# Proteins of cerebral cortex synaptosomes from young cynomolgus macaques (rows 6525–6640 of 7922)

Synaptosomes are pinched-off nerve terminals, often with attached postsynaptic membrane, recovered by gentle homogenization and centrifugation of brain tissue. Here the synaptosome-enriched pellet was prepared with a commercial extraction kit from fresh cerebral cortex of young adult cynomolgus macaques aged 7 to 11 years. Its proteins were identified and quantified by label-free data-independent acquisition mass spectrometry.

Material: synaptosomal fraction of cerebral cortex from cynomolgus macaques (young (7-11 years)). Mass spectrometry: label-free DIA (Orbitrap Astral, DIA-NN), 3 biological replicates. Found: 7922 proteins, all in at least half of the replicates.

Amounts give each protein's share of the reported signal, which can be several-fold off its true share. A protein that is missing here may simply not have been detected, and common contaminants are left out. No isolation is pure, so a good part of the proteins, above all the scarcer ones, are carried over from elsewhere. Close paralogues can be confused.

{"Rank": 6525, "Gene": "HEXIM2", "Name": "HEXIM P-TEFb complex subunit 2", "Share (ppm)": 3.6, "Found in": "3/3"}
{"Rank": 6526, "Gene": "ANAPC2", "Name": "Anaphase-promoting complex subunit 2", "Share (ppm)": 3.6, "Found in": "3/3"}
{"Rank": 6527, "Gene": "A0A2K5UZI7", "Name": "Uncharacterized protein", "Share (ppm)": 3.6, "Found in": "3/3"}
{"Rank": 6528, "Gene": "APTX", "Name": "Aprataxin", "Share (ppm)": 3.6, "Found in": "3/3"}
{"Rank": 6529, "Gene": "TMEM119", "Name": "Transmembrane protein 119", "Share (ppm)": 3.6, "Found in": "3/3"}
{"Rank": 6530, "Gene": "IPO13", "Name": "Importin-13", "Share (ppm)": 3.6, "Found in": "3/3"}
{"Rank": 6531, "Gene": "SERINC3", "Name": "Serine incorporator 3", "Share (ppm)": 3.6, "Found in": "3/3"}
{"Rank": 6532, "Gene": "LNX1", "Name": "Ligand of numb-protein X 1", "Share (ppm)": 3.6, "Found in": "3/3"}
{"Rank": 6533, "Gene": "ATP6V0A2", "Name": "V-type proton ATPase subunit a", "Share (ppm)": 3.6, "Found in": "3/3"}
{"Rank": 6534, "Gene": "PPFIBP2", "Name": "PPFIA binding protein 2", "Share (ppm)": 3.6, "Found in": "3/3"}
{"Rank": 6535, "Gene": "RHBDL1", "Name": "rhomboid protease", "Share (ppm)": 3.6, "Found in": "3/3"}
{"Rank": 6536, "Gene": "ATP23", "Name": "Mitochondrial inner membrane protease ATP23 homolog", "Share (ppm)": 3.6, "Found in": "3/3"}
{"Rank": 6537, "Gene": "MRE11", "Name": "Double-strand break repair protein MRE11", "Share (ppm)": 3.6, "Found in": "3/3"}
{"Rank": 6538, "Gene": "TAB2", "Name": "TGF-beta activated kinase 1 (MAP3K7) binding protein 2", "Share (ppm)": 3.6, "Found in": "3/3"}
{"Rank": 6539, "Gene": "ITIH5", "Name": "Inter-alpha-trypsin inhibitor heavy chain 5", "Share (ppm)": 3.6, "Found in": "3/3"}
{"Rank": 6540, "Gene": "SASH3", "Name": "SAM and SH3 domain containing 3", "Share (ppm)": 3.6, "Found in": "3/3"}
{"Rank": 6541, "Gene": "MAP3K9", "Name": "Mitogen-activated protein kinase kinase kinase", "Share (ppm)": 3.6, "Found in": "3/3"}
{"Rank": 6542, "Gene": "BRAP", "Name": "BRCA1 associated protein", "Share (ppm)": 3.6, "Found in": "3/3"}
{"Rank": 6543, "Gene": "SEC14L1", "Name": "SEC14 like lipid binding 1", "Share (ppm)": 3.6, "Found in": "3/3"}
{"Rank": 6544, "Gene": "EHHADH", "Name": "Peroxisomal bifunctional enzyme", "Share (ppm)": 3.6, "Found in": "3/3"}
{"Rank": 6545, "Gene": "THUMPD3", "Name": "THUMP domain containing 3", "Share (ppm)": 3.6, "Found in": "3/3"}
{"Rank": 6546, "Gene": "MAPKBP1", "Name": "Mitogen-activated protein kinase binding protein 1", "Share (ppm)": 3.6, "Found in": "3/3"}
{"Rank": 6547, "Gene": "DIPK2A", "Name": "Divergent protein kinase domain 2A", "Share (ppm)": 3.6, "Found in": "3/3"}
{"Rank": 6548, "Gene": "RFXAP", "Name": "Regulatory factor X associated protein", "Share (ppm)": 3.6, "Found in": "3/3"}
{"Rank": 6549, "Gene": "CALY", "Name": "Calcyon neuron specific vesicular protein", "Share (ppm)": 3.6, "Found in": "3/3"}
{"Rank": 6550, "Gene": "MTERF2", "Name": "Mitochondrial transcription termination factor 2", "Share (ppm)": 3.6, "Found in": "3/3"}
{"Rank": 6551, "Gene": "APH1A", "Name": "Gamma-secretase subunit APH-1", "Share (ppm)": 3.6, "Found in": "3/3"}
{"Rank": 6552, "Gene": "ZFAND6", "Name": "AN1-type zinc finger protein 6", "Share (ppm)": 3.6, "Found in": "3/3"}
{"Rank": 6553, "Gene": "DMGDH", "Name": "Dimethylglycine dehydrogenase", "Share (ppm)": 3.6, "Found in": "3/3"}
{"Rank": 6554, "Gene": "PBX1", "Name": "PBX homeobox 1", "Share (ppm)": 3.6, "Found in": "3/3"}
{"Rank": 6555, "Gene": "MED9", "Name": "Mediator of RNA polymerase II transcription subunit 9", "Share (ppm)": 3.6, "Found in": "3/3"}
{"Rank": 6556, "Gene": "SLC35A1", "Name": "Solute carrier family 35 member A1", "Share (ppm)": 3.6, "Found in": "3/3"}
{"Rank": 6557, "Gene": "TEPSIN", "Name": "TEPSIN adaptor related protein complex 4 accessory protein", "Share (ppm)": 3.6, "Found in": "3/3"}
{"Rank": 6558, "Gene": "STAT5B", "Name": "Signal transducer and activator of transcription", "Share (ppm)": 3.6, "Found in": "3/3"}
{"Rank": 6559, "Gene": "HDAC8", "Name": "Histone deacetylase 8", "Share (ppm)": 3.5, "Found in": "3/3"}
{"Rank": 6560, "Gene": "A0A2K5VJQ5", "Name": "BTB domain-containing protein", "Share (ppm)": 3.5, "Found in": "3/3"}
{"Rank": 6561, "Gene": "CYP51A1", "Name": "Lanosterol 14-alpha demethylase", "Share (ppm)": 3.5, "Found in": "3/3"}
{"Rank": 6562, "Gene": "A0A2K5UDI7", "Name": "Ion transport domain-containing protein", "Share (ppm)": 3.5, "Found in": "3/3"}
{"Rank": 6563, "Gene": "ZNF326", "Name": "DBIRD complex subunit ZNF326", "Share (ppm)": 3.5, "Found in": "2/3"}
{"Rank": 6564, "Gene": "A0A2K5U2D7", "Name": "Inhibitor of nuclear factor kappa-B kinase-interacting protein", "Share (ppm)": 3.5, "Found in": "3/3"}
{"Rank": 6565, "Gene": "GRIN3A", "Name": "Glutamate receptor", "Share (ppm)": 3.5, "Found in": "3/3"}
{"Rank": 6566, "Gene": "PSMB10", "Name": "Proteasome subunit beta", "Share (ppm)": 3.5, "Found in": "3/3"}
{"Rank": 6567, "Gene": "A0A2K5VS87", "Name": "Ig-like domain-containing protein", "Share (ppm)": 3.5, "Found in": "3/3"}
{"Rank": 6568, "Gene": "MOBP", "Name": "Macaca fascicularis brain cDNA clone: QbsB-10276, similar to human myelin-associated oligodendrocyte basic protein (MOBP), mRNA, RefSeq: NM_182934.1", "Share (ppm)": 3.5, "Found in": "3/3"}
{"Rank": 6569, "Gene": "PER1", "Name": "Period circadian regulator 1", "Share (ppm)": 3.5, "Found in": "3/3"}
{"Rank": 6570, "Gene": "ZFYVE21", "Name": "Zinc finger FYVE-type containing 21", "Share (ppm)": 3.5, "Found in": "3/3"}
{"Rank": 6571, "Gene": "ZHX2", "Name": "Zinc fingers and homeoboxes 2", "Share (ppm)": 3.5, "Found in": "3/3"}
{"Rank": 6572, "Gene": "SEMA4G", "Name": "Semaphorin 4G", "Share (ppm)": 3.5, "Found in": "3/3"}
{"Rank": 6573, "Gene": "NIBAN1", "Name": "Niban apoptosis regulator 1", "Share (ppm)": 3.5, "Found in": "3/3"}
{"Rank": 6574, "Gene": "PALD1", "Name": "Paladin", "Share (ppm)": 3.5, "Found in": "3/3"}
{"Rank": 6575, "Gene": "RPUSD2", "Name": "RNA pseudouridine synthase domain containing 2", "Share (ppm)": 3.5, "Found in": "3/3"}
{"Rank": 6576, "Gene": "PTPN13", "Name": "Protein tyrosine phosphatase non-receptor type 13", "Share (ppm)": 3.5, "Found in": "3/3"}
{"Rank": 6577, "Gene": "KIF17", "Name": "Kinesin family member 17", "Share (ppm)": 3.5, "Found in": "3/3"}
{"Rank": 6578, "Gene": "KIAA0319", "Name": "KIAA0319", "Share (ppm)": 3.5, "Found in": "3/3"}
{"Rank": 6579, "Gene": "INPP5B", "Name": "phosphoinositide 5-phosphatase", "Share (ppm)": 3.5, "Found in": "3/3"}
{"Rank": 6580, "Gene": "NPY2R", "Name": "Neuropeptide Y receptor type 2", "Share (ppm)": 3.5, "Found in": "3/3"}
{"Rank": 6581, "Gene": "SGSM3", "Name": "RUN and TBC1 domain-containing protein 3", "Share (ppm)": 3.5, "Found in": "3/3"}
{"Rank": 6582, "Gene": "SLC9A8", "Name": "Sodium/hydrogen exchanger 8", "Share (ppm)": 3.5, "Found in": "3/3"}
{"Rank": 6583, "Gene": "CD14", "Name": "Monocyte differentiation antigen CD14", "Share (ppm)": 3.5, "Found in": "3/3"}
{"Rank": 6584, "Gene": "ARID1B", "Name": "AT-rich interaction domain 1B", "Share (ppm)": 3.5, "Found in": "2/3"}
{"Rank": 6585, "Gene": "A0A2K5U329", "Name": "Rho guanine nucleotide exchange factor 4", "Share (ppm)": 3.5, "Found in": "3/3"}
{"Rank": 6586, "Gene": "DCAF10", "Name": "DDB1- and CUL4-associated factor 10", "Share (ppm)": 3.5, "Found in": "3/3"}
{"Rank": 6587, "Gene": "TMEM185A", "Name": "Transmembrane protein 185A", "Share (ppm)": 3.5, "Found in": "3/3"}
{"Rank": 6588, "Gene": "DOC2B", "Name": "Double C2 domain beta", "Share (ppm)": 3.5, "Found in": "3/3"}
{"Rank": 6589, "Gene": "GANC", "Name": "Neutral alpha-glucosidase C", "Share (ppm)": 3.5, "Found in": "3/3"}
{"Rank": 6590, "Gene": "PRELID3A", "Name": "PRELI domain containing 3A", "Share (ppm)": 3.5, "Found in": "3/3"}
{"Rank": 6591, "Gene": "NSD2", "Name": "Nuclear receptor binding SET domain protein 2", "Share (ppm)": 3.5, "Found in": "3/3"}
{"Rank": 6592, "Gene": "PTX4", "Name": "Pentraxin 4", "Share (ppm)": 3.5, "Found in": "3/3"}
{"Rank": 6593, "Gene": "IGFBP7", "Name": "Insulin like growth factor binding protein 7", "Share (ppm)": 3.5, "Found in": "3/3"}
{"Rank": 6594, "Gene": "KCTD13", "Name": "Potassium channel tetramerization domain containing 13", "Share (ppm)": 3.5, "Found in": "3/3"}
{"Rank": 6595, "Gene": "CHI3L1", "Name": "Chitinase-3-like protein 1", "Share (ppm)": 3.5, "Found in": "3/3"}
{"Rank": 6596, "Gene": "RTF2", "Name": "Replication termination factor 2", "Share (ppm)": 3.5, "Found in": "3/3"}
{"Rank": 6597, "Gene": "SULF2", "Name": "Extracellular sulfatase", "Share (ppm)": 3.5, "Found in": "3/3"}
{"Rank": 6598, "Gene": "RGS8", "Name": "Regulator of G-protein signaling 8", "Share (ppm)": 3.5, "Found in": "3/3"}
{"Rank": 6599, "Gene": "GTF3C1", "Name": "General transcription factor IIIC subunit 1", "Share (ppm)": 3.5, "Found in": "3/3"}
{"Rank": 6600, "Gene": "STAT6", "Name": "Signal transducer and activator of transcription", "Share (ppm)": 3.5, "Found in": "3/3"}
{"Rank": 6601, "Gene": "DSCAML1", "Name": "DS cell adhesion molecule like 1", "Share (ppm)": 3.5, "Found in": "3/3"}
{"Rank": 6602, "Gene": "MED15", "Name": "Mediator of RNA polymerase II transcription subunit 15", "Share (ppm)": 3.5, "Found in": "3/3"}
{"Rank": 6603, "Gene": "CELSR3", "Name": "Cadherin EGF LAG seven-pass G-type receptor 3", "Share (ppm)": 3.5, "Found in": "3/3"}
{"Rank": 6604, "Gene": "NRSN1", "Name": "Neurensin 1", "Share (ppm)": 3.5, "Found in": "3/3"}
{"Rank": 6605, "Gene": "A0A7N9CU63", "Name": "mRNA decay activator protein ZFP36", "Share (ppm)": 3.5, "Found in": "2/3"}
{"Rank": 6606, "Gene": "PAPSS2", "Name": "3'-phosphoadenosine 5'-phosphosulfate synthase 2", "Share (ppm)": 3.5, "Found in": "3/3"}
{"Rank": 6607, "Gene": "EDEM2", "Name": "alpha-1,2-Mannosidase", "Share (ppm)": 3.5, "Found in": "3/3"}
{"Rank": 6608, "Gene": "DNAJC2", "Name": "DnaJ homolog subfamily C member 2", "Share (ppm)": 3.5, "Found in": "3/3"}
{"Rank": 6609, "Gene": "PXN", "Name": "Paxillin", "Share (ppm)": 3.5, "Found in": "3/3"}
{"Rank": 6610, "Gene": "HSPA12B", "Name": "Heat shock protein family A (Hsp70) member 12B", "Share (ppm)": 3.4, "Found in": "3/3"}
{"Rank": 6611, "Gene": "LETM2", "Name": "Leucine zipper and EF-hand containing transmembrane protein 2", "Share (ppm)": 3.4, "Found in": "3/3"}
{"Rank": 6612, "Gene": "SMC2", "Name": "Structural maintenance of chromosomes protein", "Share (ppm)": 3.4, "Found in": "3/3"}
{"Rank": 6613, "Gene": "CAMTA2", "Name": "Calmodulin binding transcription activator 2", "Share (ppm)": 3.4, "Found in": "3/3"}
{"Rank": 6614, "Gene": "FAM53B", "Name": "Family with sequence similarity 53 member B", "Share (ppm)": 3.4, "Found in": "3/3"}
{"Rank": 6615, "Gene": "CD40", "Name": "Tumor necrosis factor receptor superfamily member 5", "Share (ppm)": 3.4, "Found in": "3/3"}
{"Rank": 6616, "Gene": "SNX13", "Name": "Sorting nexin 13", "Share (ppm)": 3.4, "Found in": "3/3"}
{"Rank": 6617, "Gene": "NEK4", "Name": "non-specific serine/threonine protein kinase", "Share (ppm)": 3.4, "Found in": "3/3"}
{"Rank": 6618, "Gene": "MSMO1", "Name": "Methylsterol monooxygenase 1", "Share (ppm)": 3.4, "Found in": "3/3"}
{"Rank": 6619, "Gene": "ATP13A4", "Name": "Cation-transporting ATPase", "Share (ppm)": 3.4, "Found in": "3/3"}
{"Rank": 6620, "Gene": "PRKG1", "Name": "cGMP-dependent protein kinase", "Share (ppm)": 3.4, "Found in": "3/3"}
{"Rank": 6621, "Gene": "SMG1", "Name": "non-specific serine/threonine protein kinase", "Share (ppm)": 3.4, "Found in": "3/3"}
{"Rank": 6622, "Gene": "OGFOD3", "Name": "2-oxoglutarate and iron dependent oxygenase domain containing 3", "Share (ppm)": 3.4, "Found in": "3/3"}
{"Rank": 6623, "Gene": "RIOK3", "Name": "Serine/threonine-protein kinase RIO3", "Share (ppm)": 3.4, "Found in": "3/3"}
{"Rank": 6624, "Gene": "EPHA7", "Name": "receptor protein-tyrosine kinase", "Share (ppm)": 3.4, "Found in": "3/3"}
{"Rank": 6625, "Gene": "HPF1", "Name": "Histone PARylation factor 1", "Share (ppm)": 3.4, "Found in": "3/3"}
{"Rank": 6626, "Gene": "RND1", "Name": "Rho family GTPase 1", "Share (ppm)": 3.4, "Found in": "3/3"}
{"Rank": 6627, "Gene": "PCDHB8", "Name": "Protocadherin beta 8", "Share (ppm)": 3.4, "Found in": "3/3"}
{"Rank": 6628, "Gene": "ALAS1", "Name": "5-aminolevulinate synthase", "Share (ppm)": 3.4, "Found in": "3/3"}
{"Rank": 6629, "Gene": "TMEM115", "Name": "Transmembrane protein 115", "Share (ppm)": 3.4, "Found in": "3/3"}
{"Rank": 6630, "Gene": "COG1", "Name": "Conserved oligomeric Golgi complex subunit 1", "Share (ppm)": 3.4, "Found in": "3/3"}
{"Rank": 6631, "Gene": "NXF1", "Name": "Nuclear RNA export factor 1", "Share (ppm)": 3.4, "Found in": "3/3"}
{"Rank": 6632, "Gene": "NAA25", "Name": "N-alpha-acetyltransferase 25, NatB auxiliary subunit", "Share (ppm)": 3.4, "Found in": "3/3"}
{"Rank": 6633, "Gene": "AQR", "Name": "RNA helicase aquarius", "Share (ppm)": 3.4, "Found in": "2/3"}
{"Rank": 6634, "Gene": "CASP7", "Name": "Caspase 7", "Share (ppm)": 3.4, "Found in": "3/3"}
{"Rank": 6635, "Gene": "ADCY6", "Name": "Adenylate cyclase type 6", "Share (ppm)": 3.4, "Found in": "3/3"}
{"Rank": 6636, "Gene": "TRIM40", "Name": "Tripartite motif containing 40", "Share (ppm)": 3.4, "Found in": "3/3"}
{"Rank": 6637, "Gene": "A0A7N9D3A6", "Name": "Uncharacterized protein", "Share (ppm)": 3.4, "Found in": "3/3"}
{"Rank": 6638, "Gene": "TANGO6", "Name": "Transport and golgi organization 6 homolog", "Share (ppm)": 3.4, "Found in": "3/3"}
{"Rank": 6639, "Gene": "A0A2K5V434", "Name": "Uncharacterized protein", "Share (ppm)": 3.4, "Found in": "3/3"}
{"Rank": 6640, "Gene": "LDAF1", "Name": "Lipid droplet assembly factor 1", "Share (ppm)": 3.4, "Found in": "2/3"}